== Lhr helicase/uracil glycosylase (lhr), Escherichia coli ==

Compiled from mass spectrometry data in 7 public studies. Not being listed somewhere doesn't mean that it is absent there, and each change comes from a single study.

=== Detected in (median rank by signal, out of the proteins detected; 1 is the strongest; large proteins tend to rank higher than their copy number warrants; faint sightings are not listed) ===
  cultured cells — no. 1100 of 2000 (6 studies, 300 to 1600)

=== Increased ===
  OOPS interphase (protein-RNA adducts) from UV-cross-linked Escherichia coli K-12 DH5α cells grown in M9LB medium; early stationary phase vs exponential phase: 1.6-fold (n=3)

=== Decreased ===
  Escherichia coli K-12 MG1655 cells grown in Gutnick minimal medium and nitrogen-starved for 24 h; hfq deletion vs wild type: 1.3-fold (n=3)